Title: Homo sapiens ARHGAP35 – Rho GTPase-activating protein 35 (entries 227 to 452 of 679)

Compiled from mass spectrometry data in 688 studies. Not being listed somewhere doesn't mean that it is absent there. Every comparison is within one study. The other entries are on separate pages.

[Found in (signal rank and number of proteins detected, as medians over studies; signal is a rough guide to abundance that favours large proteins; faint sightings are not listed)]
• aortic smooth muscle cells — #2400 of 5300 (1 study)
• bronchial epithelial cells (Homo sapiens with Severe acute respiratory syndrome coronavirus 2) — #2500 of 5400 (1 study)
• MCF-7 cells — #2700 of 6400 (19 studies, middle half 1700 to 3100)
• U1 cells (Homo sapiens with Human immunodeficiency virus 1) — #2700 of 6400 (1 study)
• Merkel cell carcinoma xenograft tumor (Homo sapiens with Mus musculus) — #3500 of 11000 (1 study)
• EOL-1 cells — #2600 of 5900 (1 study)
• iPSC-derived podocytes — #2000 of 3400 (1 study)
• Caco-2 cells (Homo sapiens with Severe acute respiratory syndrome coronavirus 2) — #2400 of 5100 (4 studies, 1100 to 3300)
• HEL92.1.7 cells — #2600 of 5800 (1 study)
• SNU-387 cells — #2700 of 6300 (2 studies, 1200 to 4300)
• BJ-5ta cells — #2800 of 6400 (1 study)
• metastatic pancreatic ductal adenocarcinoma tumor — #2900 of 7000 (1 study)
• OECM-1 cells — #2800 of 6700 (1 study)
• LX-2 cells — #3000 of 7300 (2 studies, 2900 to 3100)
• RT-112 cells — #1800 of 2600 (1 study)
• Huh1 cells — #2700 of 5900 (2 studies, 1800 to 3500)
• occipital cortex — #2200 of 3800 (1 study)
• RS4;11 cells — #2700 of 5800 (1 study)
• adipose-derived stem cells — #1900 of 3100 (1 study)
• SW480 cells — #3000 of 7400 (6 studies, 2300 to 4300)
• 92-1 cells — #1900 of 2900 (1 study)
• RERF-LC-KJ cells — #2000 of 3300 (1 study)
• temporal lobe — #2200 of 3800 (1 study)
• Tig120 fibroblasts — #2100 of 3500 (1 study)
• MKL-1 cells (Homo sapiens with Merkel cell polyomavirus) — #2200 of 3900 (1 study)
• KG-1 cells — #2700 of 6000 (1 study)
• HCC1937 cells — #2300 of 4100 (1 study)
• skull bone marrow — #2300 of 4300 (1 study)
• iPSC-derived astrocytes — #2900 of 6900 (3 studies, 2000 to 3600)
• kidney — #2600 of 5400 (2 studies, 1700 to 3500)
• cerebellum — #2100 of 3500 (2 studies)
• prostate cancer cells — #3500 of 9600 (1 study)
• QH cells — #2100 of 3500 (1 study)
• HEK293T cells (Homo sapiens with Severe acute respiratory syndrome coronavirus 2) — #2600 of 5200 (1 study)
• pancreatic neuroendocrine neoplasm — #3000 of 7000 (1 study)
• HL-60 cells — #2700 of 5800 (2 studies, 2100 to 3400)
• iPSC-derived cardioids — #2400 of 4600 (1 study)
• synovial membrane — #3000 of 7000 (1 study)
• liver — #2600 of 5100 (9 studies, middle half 2200 to 2800)
• ML-2 cells — #2800 of 5800 (1 study)
• OCI-AML3 cells — #2800 of 6000 (1 study)
• 22Rv1 cells — #2800 of 6000 (4 studies, 1500 to 3700)
• SKOV3-IP1 cells — #2900 of 6300 (1 study)
• ME-1 cells — #2800 of 5800 (1 study)
• KGN cells — #2500 of 4600 (2 studies, 1600 to 3300)
• HMy2.C1R cells — #3200 of 7700 (1 study)
• low-grade serous ovarian cancer cells — #2100 of 3400 (1 study)
• MOLM-13 cells — #3200 of 7600 (2 studies, 2500 to 3900)
• cardiac organoids — #2600 of 5100 (2 studies, 2400 to 2900)
• intestinal epithelial cell monolayers — #2700 of 5500 (1 study)
• PANC-1 cells — #3200 of 7200 (4 studies, 1700 to 4500)
• pancreatic cancer cells — #3200 of 7000 (2 studies, 2400 to 3900)
• dermal fibroblasts — #2900 of 5700 (8 studies, middle half 1700 to 3400)
• HFF-1 cells — #2800 of 5400 (3 studies, 2500 to 3600)
• dermal microvascular endothelial cells — #3100 of 6700 (2 studies, 2300 to 3900)
• valve interstitial cells — #3300 of 7600 (1 study)
• SK-OV-3 cells — #2600 of 4800 (3 studies, 2400 to 2700)
• AGS cells — #2800 of 5300 (3 studies, 2600 to 3200)
• HEK293 cells — #3200 of 7100 (24 studies, middle half 2400 to 3900)
• A375 cells — #3000 of 6200 (8 studies, middle half 2600 to 3400)
• HCT116 cells — #3100 of 6700 (11 studies, middle half 2600 to 4100)
• fibroblasts — #3000 of 6000 (4 studies, 600 to 4300)
• LM3 cells — #2800 of 5300 (1 study)
• Mono-Mac-6 cells — #3000 of 6000 (1 study)
• sperm — #3200 of 6800 (2 studies, 1800 to 4500)
• liver spheroids — #3000 of 5900 (1 study)
• AML cells — #3000 of 6200 (2 studies, 2100 to 3900)
• Ramos cells — #2900 of 5500 (4 studies, 2500 to 3700)
• induced pluripotent stem cells — #3400 of 7800 (12 studies, middle half 1500 to 4100)
• choroid plexus organoids — #3100 of 6300 (1 study)
• PNT1A cells — #2800 of 5300 (1 study)
• PC-3 cells — #3200 of 6600 (8 studies, middle half 2100 to 4200)
• LGG275 astrocytoma cells — #2800 of 5300 (1 study)
• organotypic epidermis — #3200 of 6700 (1 study)
• T-REx-293 cells — #3300 of 7100 (2 studies)
• THP-1 cells — #3100 of 6100 (7 studies, 1700 to 3700)
• iPSC-derived midbrain dopaminergic neurons — #3200 of 6800 (2 studies, 2400 to 4100)
• hepatocyte spheroids — #2400 of 3700 (1 study)
• Huh7 cells — #3500 of 7900 (6 studies, 1300 to 4100)
• NBL-S cells — #2500 of 3900 (1 study)
• kidney cortex — #3100 of 6200 (1 study)
• U251 cells — #3200 of 6600 (2 studies, 2700 to 3700)
• A2780 cells — #3400 of 7300 (3 studies, 2300 to 3700)
• MCF10A cells — #3400 of 7300 (4 studies, 1400 to 4400)
• HepG2 cells — #3500 of 7700 (13 studies, middle half 2800 to 4000)
• Huh7 cells (Homo sapiens with Severe acute respiratory syndrome coronavirus 2) — #3500 of 7600 (1 study)
• frontal cortex — #2400 of 3700 (3 studies, 1300 to 3500)
• JeKo-1 cells — #3000 of 5500 (1 study)
• pancreatic tumor — #3600 of 8200 (2 studies, 3600 to 3700)
• OCI-AML5 cells — #3100 of 5900 (1 study)
• hepatic stellate cells — #3200 of 6400 (1 study)
• coronary artery smooth muscle cells — #2500 of 3800 (1 study)
• colon organoids — #3000 of 5400 (2 studies, 1600 to 4400)
• 293T cells — #3600 of 7600 (1 study)
• 293T cells (Homo sapiens with Severe acute respiratory syndrome coronavirus 2) — #3600 of 7600 (1 study)
• HLE-B3 cells — #2800 of 4600 (1 study)
• lymphoma cell lines — #3900 of 9100 (1 study)
• SK-MEL-147 cells — #3700 of 8000 (1 study)
• Huh7 xenograft tumor (Homo sapiens with Mus musculus) — #2700 of 4400 (1 study)
• SD-1 cells — #3100 of 5700 (1 study)
• NCI-H292 cells — #3200 of 6000 (1 study)
• breast tumor — #2800 of 4700 (4 studies, 2200 to 3700)
• T24 cells — #3700 of 7700 (2 studies, 3200 to 4100)
• N/TERT keratinocytes — #2800 of 4700 (1 study)
• PLB-985 cells — #3200 of 5900 (1 study)
• K029A cells — #3400 of 6600 (1 study)
• SK-N-SH cells (Homo sapiens with Severe acute respiratory syndrome coronavirus 2) — #2800 of 4600 (1 study)
• pancreas — #3100 of 5500 (2 studies, 2400 to 3800)
• Flp-In 293 cells — #3700 of 7700 (1 study)
• HEK293T cells — #3500 of 7200 (19 studies, middle half 2200 to 3900)
• BT40 cells — #2900 of 4600 (1 study)
• OCI-AML2 cells — #3300 of 6100 (1 study)
• pleura — #3100 of 5500 (1 study)
• ovarian tumor — #3600 of 7300 (3 studies, 2700 to 4700)
• skin-derived mast cells — #2700 of 4100 (1 study)
• JHOC-5 cells — #3500 of 6900 (2 studies, 3400 to 3600)
• ES-2 cells — #3000 of 4800 (1 study)
• enteroids — #3400 of 6300 (1 study)
• HCT-15 cells — #3100 of 5400 (1 study)
• heart left ventricle — #3100 of 5500 (3 studies, 1700 to 3600)
• LPS141 cells — #3500 of 6600 (1 study)
• Jurkat cells — #3700 of 7500 (8 studies, middle half 3200 to 4600)
• LNCaP cells — #3400 of 6300 (5 studies, 2100 to 4400)
• SEM cells — #3900 of 8100 (1 study)
• left ventricle — #3400 of 6100 (2 studies, 1800 to 4900)
• kidney organoids — #2800 of 4200 (1 study)
• low-grade serous ovarian carcinoma cell lines — #3200 of 5500 (1 study)
• NCI-H1975 cells — #3800 of 7900 (1 study)
• A431 cells — #3800 of 7900 (1 study)
• kidney endothelial cells — #4000 of 8500 (1 study)
• liver endothelial cells — #4000 of 8400 (1 study)
• iPSC-derived cardiomyocyte differentiation culture — #2900 of 4400 (1 study)
• HUVEC — #4000 of 8500 (3 studies, 3400 to 4100)
• QBI-293 cells — #3600 of 7000 (1 study)
• NIH:OVCAR-3 cells — #3100 of 4900 (1 study)
• BE(2)-C cells — #3800 of 7400 (1 study)
• CD34+ hematopoietic stem/progenitor cells — #3600 of 7000 (1 study)
• NT2-D1 cells — #3100 of 5000 (1 study)
• K562 cells — #3600 of 7000 (15 studies, middle half 2400 to 4200)
• MOLT-4 cells — #3300 of 5600 (2 studies, 3100 to 3400)
• brain endothelial cells — #4000 of 8500 (1 study)
• induced hepatocytes — #3400 of 5900 (1 study)
• MV4-11 cells — #3700 of 7000 (4 studies, 1900 to 4300)
• substantia nigra — #3100 of 5000 (2 studies, 3000 to 3200)
• AC16 cells — #3500 of 6500 (2 studies, 3400 to 3600)
• primary hepatocytes — #3200 of 5400 (2 studies, 3000 to 3500)
• iPSC-derived macrophages — #3700 of 7200 (2 studies, 1900 to 5600)
• SW620 cells — #3800 of 7300 (2 studies, 3000 to 4600)
• HepAD38 cells — #2900 of 4400 (1 study)
• aortic endothelial cells — #4100 of 8600 (1 study)
• OVCAR-8 cells — #3600 of 6600 (1 study)
• Calu-3 cells — #3800 of 7400 (2 studies, 3700 to 3900)
• lung endothelial cells — #4100 of 8500 (1 study)
• patient-derived tumoroids — #3600 of 6600 (1 study)
• RC-K8 cells — #4000 of 7800 (1 study)
• MFM223 and MDA-MB-231 cells — #3700 of 6900 (1 study)
• liver sinusoidal endothelial cells — #3700 of 6800 (1 study)
• colon cancer cells — #3500 of 6100 (1 study)
• blood outgrowth endothelial cells — #4100 of 8300 (1 study)
• IGROV1 cells — #3300 of 5200 (1 study)
• melanoma cells — #3900 of 7400 (1 study)
• cardiac endothelial cells — #4200 of 8400 (1 study)
• RCC4 cells — #3600 of 6300 (1 study)
• U2OS cells — #3900 of 7400 (9 studies, middle half 3000 to 4100)
• SK-N-BE(2) cells — #3800 of 6800 (2 studies, 2700 to 4900)
• skin — #3200 of 4800 (1 study)
• iPSC-derived cardiomyocytes — #3700 of 6500 (3 studies, 3000 to 3800)
• granulosa cells — #3300 of 5200 (2 studies, 3000 to 3700)
• NCI-H2030 cells — #3600 of 6200 (1 study)
• HBEC3-KT cells — #3100 of 4600 (1 study)
• UM-UC-3 cells — #3300 of 5200 (1 study)
• T2 cells — #3200 of 4700 (1 study)
• OVSAHO cells — #3300 of 5000 (1 study)
• anterior lens capsule — #3400 of 5500 (1 study)
• craniopharyngioma — #3400 of 5300 (1 study)
• H1299 cells — #4100 of 7500 (2 studies, 3600 to 4500)
• EA.hy926 cells — #4200 of 7900 (2 studies, 3800 to 4600)
• HEK293 Flp-In cells — #4300 of 8400 (1 study)
• SK-MEL-2 cells — #4200 of 8000 (1 study)
• HPNE cells — #3300 of 4900 (1 study)
• A549-ACE2 cells (Homo sapiens with Severe acute respiratory syndrome-related coronavirus) — #3600 of 5700 (1 study)
• CaOV3 cells — #3400 of 5000 (1 study)
• esophagus — #3700 of 6000 (1 study)
• pancreatic islets — #3700 of 5800 (2 studies, 3100 to 4200)
• pluripotent stem cells — #3600 of 5600 (1 study)
• hCMEC/D3 cells — #3600 of 5500 (2 studies, 1900 to 5200)
• cultured cancer cells — #4400 of 8300 (1 study)
• SIG-M5 cells — #3700 of 5800 (1 study)
• HMC3 cells — #4400 of 8100 (2 studies, 4000 to 4800)
• OV81.2 cells — #4200 of 7200 (1 study)
• endothelial colony forming cells — #4500 of 8300 (1 study)
• EBC-1 cells — #4100 of 7100 (1 study)
• cultured adipocytes — #3800 of 6000 (1 study)
• articular chondrocytes — #4200 of 7200 (1 study)
• colon goblet cells — #4100 of 6800 (1 study)
• colon — #3700 of 5600 (2 studies, 3000 to 4400)
• KM12SM cells — #4100 of 6700 (1 study)
• KM12C cells — #4100 of 6800 (1 study)
• PSN1 cells — #4700 of 8900 (1 study)
• trophectoderm-like cells — #4700 of 8600 (1 study)
• monocyte-derived macrophages — #3900 of 5700 (1 study)
• tumor — #4000 of 6200 (1 study)
• microglia — #4400 of 7200 (1 study)
• MEG-01 cells — #4500 of 7300 (2 studies, 4200 to 4700)
• peripheral blood mononuclear cells — #4200 of 6300 (1 study)
• transplanted colon organoids — #4300 of 6700 (1 study)
• hESC-derived organoids — #4500 of 7200 (1 study)
• breast — #4300 of 6600 (2 studies, 3800 to 4800)
• brain microvascular endothelial cells — #4200 of 6300 (2 studies, 3200 to 5300)
• adrenal gland — #4400 of 6900 (2 studies, 4100 to 4800)
• skin organoid epidermis — #4500 of 7100 (1 study)
• NCI-H660 cells — #5300 of 9500 (1 study)
• LP-1 cells — #4900 of 8100 (1 study)
• Flp-In T-REx 293 cells — #5000 of 8300 (1 study)
• MM.1S cells — #4500 of 7000 (3 studies, 3100 to 4700)
• iPSC-derived endothelial cells — #4500 of 6700 (1 study)
• gastric cancer cell lines — #4700 of 7500 (1 study)
• cholangiocytes — #4700 of 7500 (1 study)
• IMR-90 cells — #4800 of 7500 (1 study)
• SW1463 cells — #5200 of 8600 (1 study)
• OPM-2 cells — #5100 of 8100 (1 study)
• HFFF2 cells (Homo sapiens with Human betaherpesvirus 5) — #4700 of 6800 (1 study)
• head and neck squamous cell carcinoma tumor — #5700 of 9200 (1 study)
• colorectal tumor — #6100 of 10000 (1 study)
• mobilized peripheral blood CD34+ cells — #5600 of 8300 (1 study)

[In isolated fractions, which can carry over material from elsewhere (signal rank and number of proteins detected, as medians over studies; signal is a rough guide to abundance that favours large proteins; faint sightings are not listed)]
• fetal cortex cerebroids, soluble ECM fraction — #73 of 2800 (1 study)